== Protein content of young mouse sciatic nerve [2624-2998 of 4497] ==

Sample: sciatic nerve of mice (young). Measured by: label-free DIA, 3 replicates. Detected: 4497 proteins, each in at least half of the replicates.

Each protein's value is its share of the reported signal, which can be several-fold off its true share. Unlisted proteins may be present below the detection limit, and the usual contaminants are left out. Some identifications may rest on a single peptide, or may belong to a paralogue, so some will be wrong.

gene name,description,abundance (ppm)
Mtnd1,NADH-ubiquinone oxidoreductase chain 1,25
Lrrfip2,Leucine-rich repeat flightless-interacting protein 2,25
Ube2h,Ubiquitin-conjugating enzyme E2 H,25
Itga1,Integrin alpha-1,25
Ano10,Anoctamin-10,25
Prune2,Protein prune homolog 2,24
Nup35,Nucleoporin NUP35,24
Cbx5,Chromobox protein homolog 5,24
Capn5,Calpain-5,24
Nt5c3a,Cytosolic 5'-nucleotidase 3A,24
Rbm17,Splicing factor 45,24
Trappc2,Trafficking protein particle complex subunit 2,24
Sec23ip,SEC23-interacting protein,24
Afg3l2,Mitochondrial inner membrane m-AAA protease component AFG3L2,24
Scfd1,Sec1 family domain-containing protein 1,24
Aldh1a3,Retinaldehyde dehydrogenase 3,24
Hmox2,Heme oxygenase 2,24
Ppil1,Peptidyl-prolyl cis-trans isomerase-like 1,24
Hmgn5,High mobility group nucleosome-binding domain-containing protein 5,24
Nfkbib,NF-kappa-B inhibitor beta,24
Ap1m1,AP-1 complex subunit mu-1,24
Stx17,Syntaxin-17,24
Atp2b4,Plasma membrane calcium-transporting ATPase 4,24
Arfgef1,Brefeldin A-inhibited guanine nucleotide-exchange protein 1,24
Dnajc8,DnaJ homolog subfamily C member 8,24
Usp15,Ubiquitin carboxyl-terminal hydrolase 15,24
Hmgn3,High mobility group nucleosome-binding domain-containing protein 3,24
Snx9,Sorting nexin-9,24
Scamp4,Secretory carrier-associated membrane protein 4,24
Trnt1,"CCA tRNA nucleotidyltransferase 1, mitochondrial",24
Plekho2,Pleckstrin homology domain-containing family O member 2,24
Plac9,Placenta-specific protein 9,24
Prkag2,5'-AMP-activated protein kinase subunit gamma-2,24
Dclk1,Serine/threonine-protein kinase DCLK1,24
Ncs1,Neuronal calcium sensor 1,24
Them4,Acyl-coenzyme A thioesterase THEM4,24
Fkbp10,Peptidyl-prolyl cis-trans isomerase FKBP10,24
Crbn,Protein cereblon,24
Dclk2,Serine/threonine-protein kinase DCLK2,24
Alkbh3,Alpha-ketoglutarate-dependent dioxygenase alkB homolog 3,24
Epb41l1,Band 4.1-like protein 1,24
Engase,Cytosolic endo-beta-N-acetylglucosaminidase,24
Gsk3a,Glycogen synthase kinase-3 alpha,24
Snx15,Sorting nexin-15,24
Ctsl,Procathepsin L,24
Copz1,Coatomer subunit zeta-1,24
Ppm1b,Protein phosphatase 1B,24
Tial1,Nucleolysin TIAR,23
Coro2b,Coronin-2B,23
Ldhd,"Probable D-lactate dehydrogenase, mitochondrial",23
Rab9b,Ras-related protein Rab-9B,23
Agpat1,1-acyl-sn-glycerol-3-phosphate acyltransferase alpha,23
Bcap31,B-cell receptor-associated protein 31,23
Mapk8ip3,C-Jun-amino-terminal kinase-interacting protein 3,23
Akap9,A-kinase anchor protein 9,23
Hspb6,Heat shock protein beta-6,23
Mea1,Male-enhanced antigen 1,23
Gfm1,"Elongation factor G, mitochondrial",23
Chmp6,Charged multivesicular body protein 6,23
Sephs1,"Selenide, water dikinase 1",23
Desi1,Desumoylating isopeptidase 1,23
Lyve1,Lymphatic vessel endothelial hyaluronic acid receptor 1,23
Csrp2,Cysteine and glycine-rich protein 2,23
Magoh,Protein mago nashi homolog,23
C4b,Complement C4-B,23
Brsk2,Serine/threonine-protein kinase BRSK2,23
Ifi35,Interferon-induced 35 kDa protein homolog,23
Lipe,Hormone-sensitive lipase,23
Rbbp7,Histone-binding protein RBBP7,23
Rnpep,Aminopeptidase B,23
Prrc2c,Protein PRRC2C,23
Lgalsl,Galectin-related protein,23
Ikbip,Inhibitor of nuclear factor kappa-B kinase-interacting protein,23
Lpar1,Lysophosphatidic acid receptor 1,23
Ap3b1,AP-3 complex subunit beta-1,23
Nup93,Nuclear pore complex protein Nup93,23
Cdr2l,Cerebellar degeneration-related protein 2-like,23
Fez2,Fasciculation and elongation protein zeta-2,23
Timp2,Metalloproteinase inhibitor 2,23
Cbx1,Chromobox protein homolog 1,23
Mocs2,Molybdopterin synthase sulfur carrier subunit,23
Fxr1,RNA-binding protein FXR1,23
Wasf1,Actin-binding protein WASF1,23
Lpcat3,Lysophospholipid acyltransferase 5,23
Psmd2,26S proteasome non-ATPase regulatory subunit 2,23
Coq9,"Ubiquinone biosynthesis protein COQ9, mitochondrial",23
Atp6v0a1,V-type proton ATPase 116 kDa subunit a 1,23
Uba5,Ubiquitin-like modifier-activating enzyme 5,23
Ggps1,Geranylgeranyl pyrophosphate synthase,23
Cfap418,Cilia- and flagella-associated protein 418,23
Ttll12,Tubulin--tyrosine ligase-like protein 12,23
Cpox,"Oxygen-dependent coproporphyrinogen-III oxidase, mitochondrial",23
Vkorc1,Vitamin K epoxide reductase complex subunit 1,23
Abhd10,"Palmitoyl-protein thioesterase ABHD10, mitochondrial",23
Actl6a,Actin-like protein 6A,23
Wdr44,WD repeat-containing protein 44,23
Exosc8,Exosome complex component RRP43,23
Cacnb3,Voltage-dependent L-type calcium channel subunit beta-3,23
Dpp7,Dipeptidyl peptidase 2,23
Sf3b4,Splicing factor 3B subunit 4,23
Uap1,UDP-N-acetylhexosamine pyrophosphorylase,23
Mecr,"Enoyl-[acyl-carrier-protein] reductase, mitochondrial",23
Scg3,Secretogranin-3,22
Rab34,Ras-related protein Rab-34,22
Gstt2,Glutathione S-transferase theta-2,22
Tomm40,Mitochondrial import receptor subunit TOM40 homolog,22
Rras2,Ras-related protein R-Ras2,22
Copb1,Coatomer subunit beta,22
Dcaf7,DDB1- and CUL4-associated factor 7,22
Mboat2,Membrane-bound glycerophospholipid O-acyltransferase 2,22
Vcpip1,Deubiquitinating protein VCPIP1,22
Specc1l,Cytospin-A,22
Kif13a,Kinesin-like protein KIF13A,22
Adam17,Disintegrin and metalloproteinase domain-containing protein 17,22
H2-Aa,"H-2 class II histocompatibility antigen, A-B alpha chain",22
Pfkfb2,"6-phosphofructo-2-kinase/fructose-2,6-bisphosphatase 2",22
Cisd3,"CDGSH iron-sulfur domain-containing protein 3, mitochondrial",22
Adi1,Acireductone dioxygenase,22
Elmo1,Engulfment and cell motility protein 1,22
Arl2bp,ADP-ribosylation factor-like protein 2-binding protein,22
Nrf1,Nuclear respiratory factor 1,22
Egln1,Egl nine homolog 1,22
Larp1,La-related protein 1,22
Lmcd1,LIM and cysteine-rich domains protein 1,22
Comtd1,Catechol O-methyltransferase domain-containing protein 1,22
Atad3a,ATPase family AAA domain-containing protein 3A,22
Sdhc,"Succinate dehydrogenase cytochrome b560 subunit, mitochondrial",22
Serinc5,Serine incorporator 5,22
Ca5b,"Carbonic anhydrase 5B, mitochondrial",22
Pmm2,Phosphomannomutase 2,22
Tfam,"Transcription factor A, mitochondrial",22
Lsp1,Lymphocyte-specific protein 1,22
Cgnl1,Cingulin-like protein 1,22
Ppp2r2d,Serine/threonine-protein phosphatase 2A 55 kDa regulatory subunit B delta isoform,22
Khk,Ketohexokinase,22
Faf2,FAS-associated factor 2,22
Trarg1,Trafficking regulator of GLUT4 1,22
Xrcc1,DNA repair protein XRCC1,22
Ncstn,Nicastrin,22
Eif3k,Eukaryotic translation initiation factor 3 subunit K,22
Ahcyl2,Putative adenosylhomocysteinase 3,22
Mbl1,Mannose-binding protein A,22
Sh2b1,SH2B adapter protein 1,22
Scn4b,Sodium channel regulatory subunit beta-4,22
Evl,Ena/VASP-like protein,22
Pptc7,Protein phosphatase PTC7 homolog,21
Nup43,Nucleoporin Nup43,21
Bclaf1,Bcl-2-associated transcription factor 1,21
Lsamp,Limbic system-associated membrane protein,21
Faf1,FAS-associated factor 1,21
Man2b1,Lysosomal alpha-mannosidase,21
Dnajc24,DnaJ homolog subfamily C member 24,21
Qsox1,Sulfhydryl oxidase 1,21
Fkbp7,Peptidyl-prolyl cis-trans isomerase FKBP7,21
Prmt1,Protein arginine N-methyltransferase 1,21
Maged1,Melanoma-associated antigen D1,21
Fbln2,Fibulin-2,21
Eif3d,Eukaryotic translation initiation factor 3 subunit D,21
Atxn2l,Ataxin-2-like protein,21
Copg2,Coatomer subunit gamma-2,21
Szrd1,SUZ RNA-binding domain-containing,21
Gla,Alpha-galactosidase A,21
H6pd,GDH/6PGL endoplasmic bifunctional protein,21
Cept1,Choline/ethanolaminephosphotransferase 1,21
Tbc1d9b,TBC1 domain family member 9B,21
Cdc42se2,CDC42 small effector protein 2,21
Impdh2,Inosine-5'-monophosphate dehydrogenase 2,21
Vkorc1l1,Vitamin K epoxide reductase complex subunit 1-like protein 1,21
Bloc1s1,Biogenesis of lysosome-related organelles complex 1 subunit 1,21
Cmc1,COX assembly mitochondrial protein homolog,21
Camk1,Calcium/calmodulin-dependent protein kinase type 1,21
Gnl1,Guanine nucleotide-binding protein-like 1,21
Scly,Selenocysteine lyase,21
Fam98b,Protein FAM98B,21
Pcnp,PEST proteolytic signal-containing nuclear protein,21
Clstn1,Calsyntenin-1,21
Cpeb2,Cytoplasmic polyadenylation element-binding protein 2,21
Rassf2,Ras association domain-containing protein 2,21
Glb1,Beta-galactosidase,21
Borcs5,BLOC-1-related complex subunit 5,21
Rbm10,RNA-binding protein 10,21
Cldn1,Claudin-1,21
Gar1,H/ACA ribonucleoprotein complex subunit 1,21
Adam23,Disintegrin and metalloproteinase domain-containing protein 23,21
Hmgb3,High mobility group protein B3,21
Mlf2,Myeloid leukemia factor 2,21
Myh8,Myosin-8,21
Ncoa7,Nuclear receptor coactivator 7,21
Cfap410,Cilia- and flagella-associated protein 410,21
Clec10a,C-type lectin domain family 10 member A,21
Hmgcr,3-hydroxy-3-methylglutaryl-coenzyme A reductase,21
Mrps9,Small ribosomal subunit protein uS9m,21
Hacd2,Very-long-chain (3R)-3-hydroxyacyl-CoA dehydratase 2,21
Bicd1,Protein bicaudal D homolog 1,21
Fbxl22,F-box and leucine-rich protein 22,21
Top1,DNA topoisomerase 1,21
Snw1,SNW domain-containing protein 1,21
P3h1,Prolyl 3-hydroxylase 1,21
Pex5,Peroxisomal targeting signal 1 receptor,21
Cyb5r2,NADH-cytochrome b5 reductase 2,21
Serpind1,Heparin cofactor 2,21
Nf1,Neurofibromin,21
Srsf9,Serine/arginine-rich splicing factor 9,21
Atp9a,Probable phospholipid-transporting ATPase IIA,21
Wdr48,WD repeat-containing protein 48,21
Arsb,Arylsulfatase B,21
Dnajc19,Mitochondrial import inner membrane translocase subunit TIM14,21
Ppie,Peptidyl-prolyl cis-trans isomerase E,21
Baz1b,Tyrosine-protein kinase BAZ1B,21
Cbl,E3 ubiquitin-protein ligase CBL,21
Cyb5r1,NADH-cytochrome b5 reductase 1,21
Bcl2l13,Bcl-2-like protein 13,20
Gnpat,Dihydroxyacetone phosphate acyltransferase,20
Josd2,Josephin-2,20
Atxn7l3b,Ataxin-7-like protein 3B,20
Prr15,Proline-rich protein 15,20
Casq2,Calsequestrin-2,20
Farsb,Phenylalanine--tRNA ligase beta subunit,20
Scn3b,Sodium channel regulatory subunit beta-3,20
Rpa2,Replication protein A 32 kDa subunit,20
Crat,Carnitine O-acetyltransferase,20
Asap1,"Arf-GAP with SH3 domain, ANK repeat and PH domain-containing protein 1",20
Nfyc,Nuclear transcription factor Y subunit gamma,20
Adgrg1,Adhesion G-protein coupled receptor G1,20
Commd9,COMM domain-containing protein 9,20
Rbp4,Retinol-binding protein 4,20
Nfatc1,"Nuclear factor of activated T-cells, cytoplasmic 1",20
Acbd6,Acyl-CoA-binding domain-containing protein 6,20
Exoc1,Exocyst complex component 1,20
Hspa12b,Heat shock 70 kDa protein 12B,20
Msln,Mesothelin,20
Exoc3,Exocyst complex component 3,20
Dhx15,ATP-dependent RNA helicase DHX15,20
Ptbp1,Polypyrimidine tract-binding protein 1,20
Mycbp,c-Myc-binding protein,20
Irf3,Interferon regulatory factor 3,20
Gpc1,Glypican-1,20
P01864,Ig gamma-2A chain C region secreted form,20
Tmem33,Transmembrane protein 33,20
Myom1,Myomesin-1,20
Scamp3,Secretory carrier-associated membrane protein 3,20
Cc2d1a,Coiled-coil and C2 domain-containing protein 1A,20
Atp8a1,Phospholipid-transporting ATPase IA,20
Ssrp1,FACT complex subunit SSRP1,20
Ampd2,AMP deaminase 2,20
Usp46/Usp12,Ubiquitin carboxyl-terminal hydrolase 46,20
Ap3d1,AP-3 complex subunit delta-1,20
Emd,Emerin,20
Prps2,Ribose-phosphate pyrophosphokinase 2,20
Wdr13,WD repeat-containing protein 13,20
Wwp1,NEDD4-like E3 ubiquitin-protein ligase WWP1,20
Spcs2,Signal peptidase complex subunit 2,20
Nop56,Nucleolar protein 56,20
Aldh5a1,"Succinate-semialdehyde dehydrogenase, mitochondrial",20
Ganc,Neutral alpha-glucosidase C,20
Ddx42,ATP-dependent RNA helicase DDX42,20
Cadm1,Cell adhesion molecule 1,20
Fgf2,Fibroblast growth factor 2,20
Ces3a/Ces3b,Carboxylesterase 3A,20
Htr2c,5-hydroxytryptamine receptor 2C,20
Akt1,RAC-alpha serine/threonine-protein kinase,20
Ttc38,Tetratricopeptide repeat protein 38,20
Clip1,CAP-Gly domain-containing linker protein 1,20
Anks1a,Ankyrin repeat and SAM domain-containing protein 1A,20
Zfand2b,AN1-type zinc finger protein 2B,20
Pcbp4,Poly(rC)-binding protein 4,20
Commd3,COMM domain-containing protein 3,20
P01637,Ig kappa chain V-V region T1,20
Pld4,5'-3' exonuclease PLD4,19
Ap1s1,AP-1 complex subunit sigma-1A,19
Btd,Biotinidase,19
Srxn1,Sulfiredoxin-1,19
Mix23,Protein MIX23,19
Ehbp1,EH domain-binding protein 1,19
Cdc42bpa,Serine/threonine-protein kinase MRCK alpha,19
Chpt1,Cholinephosphotransferase 1,19
Cd63,CD63 antigen,19
Pdia5,Protein disulfide-isomerase A5,19
Sf3b5,Splicing factor 3B subunit 5,19
Ube2g2,Ubiquitin-conjugating enzyme E2 G2,19
Iars1,"Isoleucine--tRNA ligase, cytoplasmic",19
Rcc1,Regulator of chromosome condensation,19
Eif2d,Eukaryotic translation initiation factor 2D,19
Tkfc,Triokinase/FMN cyclase,19
Ca13,Carbonic anhydrase 13,19
Kcmf1,E3 ubiquitin-protein ligase KCMF1,19
Kif4,Chromosome-associated kinesin KIF4,19
Calcoco1,Calcium-binding and coiled-coil domain-containing protein 1,19
Nceh1,Neutral cholesterol ester hydrolase 1,19
Eif2b2,Translation initiation factor eIF2B subunit beta,19
Timp3,Metalloproteinase inhibitor 3,19
Jagn1,Protein jagunal homolog 1,19
Fap,Prolyl endopeptidase FAP,19
Api5,Apoptosis inhibitor 5,19
Thrsp,Thyroid hormone-inducible hepatic protein,19
Stmn3,Stathmin-3,19
Tbcd,Tubulin-specific chaperone D,19
Paqr6,Membrane progestin receptor delta,19
Preb,Guanine nucleotide-exchange factor SEC12,19
Rcc2,Protein RCC2,19
Cars1,"Cysteine--tRNA ligase, cytoplasmic",19
Tesc,Calcineurin B homologous protein 3,19
Rpl35,Large ribosomal subunit protein uL29,19
Ca1,Carbonic anhydrase 1,19
Tmed2,Transmembrane emp24 domain-containing protein 2,19
Nup62,Nuclear pore glycoprotein p62,19
Psmd6,26S proteasome non-ATPase regulatory subunit 6,19
Bcl2l2,Bcl-2-like protein 2,19
Caskin2,Caskin-2,19
Dnajc6,Auxilin,19
Enpp4,Bis(5'-adenosyl)-triphosphatase enpp4,19
Me2,"NAD-dependent malic enzyme, mitochondrial",19
Renbp,N-acylglucosamine 2-epimerase,19
Aldh18a1,Delta-1-pyrroline-5-carboxylate synthase,19
Actn3,Alpha-actinin-3,19
Bag1,BAG family molecular chaperone regulator 1,19
Arhgap31,Rho GTPase-activating protein 31,19
Lsm2,U6 snRNA-associated Sm-like protein LSm2,19
Emc10,ER membrane protein complex subunit 10,19
Pxdn,Peroxidasin homolog,19
Dlg2,Disks large homolog 2,19
Usp8,Ubiquitin carboxyl-terminal hydrolase 8,19
C8b,Complement component C8 beta chain,19
Llgl1,Lethal(2) giant larvae protein homolog 1,19
Sh3kbp1,SH3 domain-containing kinase-binding protein 1,19
Htra1,Serine protease HTRA1,18
Akr1e2,"1,5-anhydro-D-fructose reductase",18
Tor1aip1,Torsin-1A-interacting protein 1,18
Rprd1b,Regulation of nuclear pre-mRNA domain-containing protein 1B,18
Pon1,Serum paraoxonase/arylesterase 1,18
Son,Protein SON,18
Glg1,Golgi apparatus protein 1,18
Numa1,Nuclear mitotic apparatus protein 1,18
Nrcam,Neuronal cell adhesion molecule,18
Il33,Interleukin-33,18
Sema3b,Semaphorin-3B,18
Baiap2,BAR/IMD domain-containing adapter protein 2,18
Slmap,Sarcolemmal membrane-associated protein,18
Fzd7,Frizzled-7,18
Mapk14,Mitogen-activated protein kinase 14,18
Gga1,ADP-ribosylation factor-binding protein GGA1,18
Rmdn3,Regulator of microtubule dynamics protein 3,18
Abcf2,ATP-binding cassette sub-family F member 2,18
Gldn,Gliomedin,18
Selenot,Thioredoxin reductase-like selenoprotein T,18
Specc1,Cytospin-B,18
Emc7,Endoplasmic reticulum membrane protein complex subunit 7,18
Dock7,Dedicator of cytokinesis protein 7,18
Igsf8,Immunoglobulin superfamily member 8,18
Dhcr7,7-dehydrocholesterol reductase,18
Pdcd4,Programmed cell death protein 4,18
Ghitm,Growth hormone-inducible transmembrane protein,18
Cttnbp2nl,CTTNBP2 N-terminal-like protein,18
Ppp1r9b,Neurabin-2,18
Slc29a1,Equilibrative nucleoside transporter 1,18
Unc13d,Protein unc-13 homolog D,18
Srr,Serine racemase,18
Tubg1/Tubg2,Tubulin gamma-1 chain,18
Prkra,Interferon-inducible double-stranded RNA-dependent protein kinase activator A,18
Paox,Peroxisomal N(1)-acetyl-spermine/spermidine oxidase,18
Enpep,Glutamyl aminopeptidase,18
Tbc1d15,TBC1 domain family member 15,18
Gas2l3,GAS2-like protein 3,18
Gon7,EKC/KEOPS complex subunit GON7,18
Otud7b,OTU domain-containing protein 7B,18
Bloc1s2,Biogenesis of lysosome-related organelles complex 1 subunit 2,18
Cmc4,Cx9C motif-containing protein 4,18
Lsm8,U6 snRNA-associated Sm-like protein LSm8,18
Fam91a1,Protein FAM91A1,18
Pik3ip1,Phosphoinositide-3-kinase-interacting protein 1,18
Farsa,Phenylalanine--tRNA ligase alpha subunit,18
Arpc5l,Actin-related protein 2/3 complex subunit 5-like protein,18
Trim16,Tripartite motif-containing protein 16,18
Abr,Active breakpoint cluster region-related protein,18
Eif4g2,Eukaryotic translation initiation factor 4 gamma 2,18